== Protein content of back skin from juvenile rhesus macaques [1-221 of 5320] ==

Full-thickness skin was sampled from the back of juvenile female rhesus macaques about 3 years old. Skin combines a keratinocyte epidermis, a collagen-rich dermis and hair follicles, and samples can carry some underlying muscle and fat.

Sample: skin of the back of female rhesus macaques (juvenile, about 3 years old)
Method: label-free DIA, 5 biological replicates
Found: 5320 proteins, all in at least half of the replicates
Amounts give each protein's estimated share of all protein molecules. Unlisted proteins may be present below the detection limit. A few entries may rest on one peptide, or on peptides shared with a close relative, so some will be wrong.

id	protein	abundance (%)
H9Z595		6.9
EGK_15803	Albumin	5.4
A0A1D5Q7K7		4.2
COL1A2	Collagen alpha-2(I) chain	3.8
DCN	Decorin	3.4
LOC714001	Histone H2B	2.4
H2AC20	Histone H2A	2.3
ACTA2	Actin, cytoplasmic 1	2.3
HBB	Hemoglobin subunit epsilon 1	1.8
LOC700393	Actin, cytoplasmic 1	1.7
LUM	Lumican	1.5
VIM	Vimentin	1.5
A0A1D5R3S0		1.5
KRT5	Keratin 5	1.4
LOC694781	Uncharacterized protein	1.3
GAPDH	Glyceraldehyde-3-phosphate dehydrogenase	1.1
KRT15	Keratin, type I cytoskeletal 14	1.1
TPM3	Tropomyosin alpha-3 chain isoform 4	0.87
LOC100424162	IF rod domain-containing protein	0.82
KRT1	Keratin, type II cytoskeletal 1	0.8
OGN	Mimecan	0.79
KRT10	Keratin, type I cytoskeletal 10	0.76
F6YVQ2		0.71
A0A1D5QP80		0.66
A0A1D5Q3A7		0.63
F6RL33	Ig-like domain-containing protein	0.61
COL6A2	Collagen alpha-2(VI) chain	0.6
F6U8V6		0.59
LOC705939	Keratin 33B	0.58
HSPB1	Heat shock protein beta-1	0.55
A0A1D5QZX6		0.53
KRT2	Keratin 2	0.53
GLNC1	Globin C1	0.51
TPM2	Tropomyosin 2	0.5
A0A1D5QZ82		0.5
EEF1A1	Elongation factor 1-alpha	0.47
EGK_13158	Collagen alpha-1(VI) chain	0.45
PRELP	Prolargin	0.42
KRT13	Keratin 13	0.39
AHNAK	AHNAK nucleoprotein	0.39
A0A1D5QQZ2		0.38
LOC706173	Keratin 31	0.38
COL6A3	Collagen alpha-3(VI) chain	0.37
PKM2	Pyruvate kinase	0.36
ENO1	phosphopyruvate hydratase	0.35
A0A1D5R944		0.34
H1-4	H1.4 linker histone, cluster member	0.34
EGK_08665	Keratin, type I cytoskeletal 27	0.34
A0A1D5QZP3		0.33
A0A1D5Q361		0.33
TPM1	Tropomyosin 1	0.32
F7FZ28		0.31
LOC100428939	Myosin-7	0.3
EGK_04613	Collagen alpha-1(III) chain	0.29
EGK_08676	Keratin-associated protein 3.1	0.28
KRT8	Keratin, type II cytoskeletal 8	0.28
DOK2	Docking protein 2	0.28
EGK_08674	Keratin-associated protein 3.3	0.26
F6SYJ3		0.26
EGK_03678	Cytokeratin-6A	0.25
A0A1D5R3A7		0.25
A0A1D5R9W7		0.25
F7BVU4		0.24
A0A1D5Q9B4		0.23
PFN1	Profilin	0.23
CA3	Carbonic anhydrase	0.23
TPI1	Triosephosphate isomerase	0.23
F7B2C6		0.23
MDH2	Malate dehydrogenase	0.22
S100A10	Protein S100-A10	0.22
FABP5	Fatty acid binding protein 5	0.22
MYH1	Myosin, heavy chain 1, skeletal muscle, adult	0.21
RPS27A	Ubiquitin-ribosomal protein eS31 fusion protein	0.2
LDHA	L-lactate dehydrogenase	0.2
A0A1D5QYU3		0.2
MB	Myoglobin	0.18
YWHAE	14-3-3 protein epsilon	0.18
MYL11	Myosin light chain 11	0.18
HSPA1B	Heat shock 70 kDa protein 1A/1B	0.18
EGK_07324	Lipocalin/cytosolic fatty-acid binding domain-containing protein	0.18
DES	Desmin	0.17
HSP90AB1	Heat shock protein 90 alpha family class B member 1	0.17
ATP5F1A	ATP synthase subunit alpha	0.17
ANXA5	Annexin	0.17
ASPN	Asporin	0.17
HSPA8	Heat shock cognate 71 kDa protein	0.16
EGK_04990	Protein phosphatase 1 regulatory subunit 7	0.16
RDX	Radixin	0.16
TF	Serotransferrin	0.15
DPT	Dermatopontin	0.15
ATP5F1B	ATP synthase subunit beta	0.15
PGK1	Phosphoglycerate kinase	0.15
MAK16	Protein MAK16 homolog	0.14
SERPINA1	Alpha-1-antitrypsin	0.14
ENO3	Beta-enolase	0.14
A0A1D5R1N5		0.14
GSTP1	Glutathione S-transferase	0.14
F6U045		0.13
A0A1D5Q690		0.13
PYGM	Alpha-1,4 glucan phosphorylase	0.13
A0A1D5QCW1		0.13
PRDX1	Peroxiredoxin-1	0.12
COL2A1	Collagen type II alpha 1 chain	0.12
F7DKI0	Ig-like domain-containing protein	0.12
H1-5	H1.5 linker histone, cluster member	0.12
H9H2N4		0.12
TAGLN	Transgelin	0.12
A0A1D5RED3		0.12
TNLG8A	CD70 antigen	0.12
FLNA	Filamin A	0.11
S100A4	Protein S100	0.11
A0A1D5Q4D3		0.11
A0A1D5RC32		0.11
CFL1	Cofilin 1	0.11
RPLP2	Large ribosomal subunit protein P2	0.1
ANXA6	Annexin	0.1
A0A1D5R999		0.1
EGK_08694	IF rod domain-containing protein	0.1
EGK_14450	Desmoplakin	0.099
SOD1	Superoxide dismutase [Cu-Zn]	0.099
A0A1D5QAJ7		0.098
POSTN	Periostin	0.096
F1D888	Anti-quaternary epitope monoclonal antibody light chain	0.096
F7B0T9		0.095
KRT25	Keratin, type I cytoskeletal 25	0.093
PRDX2	Peroxiredoxin-2	0.091
PEBP1	Phosphatidylethanolamine-binding protein 1	0.091
HNRNPK	Heterogeneous nuclear ribonucleoprotein K	0.091
EGK_08699	Hair keratin, type I Ha8	0.09
H2BC10	Histone H2B	0.085
G7N714		0.083
MYL12A	Myosin light chain 12B	0.082
UTRN	Utrophin	0.082
ACTA1	Actin, cytoplasmic 1	0.081
MSH2	DNA mismatch repair protein	0.08
KRT7	Keratin, type II cytoskeletal 7	0.078
EGK_03680	Cytokeratin-71	0.078
BGN	Biglycan	0.078
CAVIN1	Caveolae associated protein 1	0.078
MT-CO2	Cytochrome c oxidase subunit 2	0.075
A0A1D5Q5W0		0.075
A0A1D5RC92		0.075
A0A1D5QAU7		0.073
PRDX6	Peroxiredoxin-6	0.071
H9H2V9	Ig-like domain-containing protein	0.071
SFN	14-3-3 protein sigma	0.071
MYH4	Myosin heavy chain 4	0.071
FASN	Fatty acid synthase	0.07
CLEC3B	C-type lectin domain family 3 member B	0.07
TRAP1	Heat shock protein 75 kDa, mitochondrial	0.069
EGK_04932	Collagen alpha-3(VI) chain	0.068
TGFBI	Transforming growth factor-beta-induced protein ig-h3	0.067
F7HQD3		0.067
A0A1D5Q7M0		0.067
PDIA3	Protein disulfide-isomerase	0.065
MYL9	Myosin light chain 9	0.064
DBI	Acyl-CoA-binding protein	0.064
TUBB2B	Tubulin beta chain	0.063
PGAM2	Phosphoglycerate mutase	0.063
P4HB	Protein disulfide-isomerase	0.061
NME2	Nucleoside diphosphate kinase	0.061
CSTB	Cystatin-B	0.06
MYL3	Myosin light chain 3	0.059
SLC25A43	Solute carrier family 25 member 43	0.059
S100A11	Protein S100	0.058
SELENBP1	Methanethiol oxidase	0.058
TXN	Thioredoxin	0.058
PLEC	Plectin	0.056
SERPINB5	Serpin B5	0.056
F6YW79		0.056
APOA1	Apolipoprotein A-I	0.056
F6V6S9		0.054
PGAM1	Phosphoglycerate mutase	0.054
NUP160	Nucleoporin 160	0.054
HSPA5	Endoplasmic reticulum chaperone BIP	0.054
A0A1D5R424		0.053
GSN	Gelsolin	0.053
F6ZHY1		0.053
PCBP1	Poly(rC)-binding protein 1	0.053
SH2B1	Calcium-transporting ATPase	0.052
A0A1D5QNL2		0.052
FLNC	Filamin C	0.052
CYCS	Cytochrome c	0.051
JUP	Junction plakoglobin	0.051
EGK_12095	Serotransferrin	0.051
EGK_12957	Peptidase S1 domain-containing protein	0.05
G7N6Y5	Glycerol-3-phosphate dehydrogenase [NAD(+)]	0.05
SLC25A4	ADP/ATP translocase	0.05
FGA	Fibrinogen alpha chain	0.05
A0A1D5QR26		0.05
CALML5	Calmodulin like 5	0.05
GOT2	Aspartate aminotransferase	0.05
TKT	transketolase	0.05
GC	Vitamin D-binding protein	0.049
EGK_07584	Transitional endoplasmic reticulum ATPase	0.049
EGK_06583	Hemoglobin epsilon chain	0.049
MYL2	Myosin light chain 2	0.048
KRT16	Keratin 16	0.047
F6WA43	Uncharacterized protein	0.047
PSAP	Prosaposin	0.047
F7D7L3	Ig-like domain-containing protein	0.047
KRT34	Keratin 34	0.046
EGK_08707	Keratin, type I cytoskeletal 14	0.046
ORM1	Alpha-1-acid glycoprotein	0.046
EGK_17651	Pyruvate kinase	0.046
DDX17	RNA helicase	0.045
ACTN2	F-actin cross-linking protein	0.045
EGK_03076	Xaa-Pro aminopeptidase 3	0.045
EEF2	Elongation factor 2	0.045
LOC710748	Histone H3	0.044
F7HK90		0.044
LDHB	L-lactate dehydrogenase	0.044
EGK_03673	Type II hair keratin Hb5	0.043
VILL	Villin like	0.043
A0A1D5QLK5		0.043
A0A1D5QS72		0.043
H9ERY2		0.043
TRIM29	Tripartite motif-containing protein 29	0.043
EGK_14778	Small ribosomal subunit protein uS13	0.042
EGK_11172	Ig-like domain-containing protein	0.042
A0A1D5QW32		0.042

Type I and VI collagens and small leucine-rich proteoglycans such as decorin, lumican, mimecan and prolargin mark the dermis, while keratins 1, 5, 10 and 14 come from the epidermis and hair keratins such as 31 and 33B from hair follicles. Skeletal muscle proteins such as creatine kinase M and myosin light chain 1/3 indicate that some muscle beneath the skin was included. Albumin and hemoglobin reflect blood and interstitial fluid.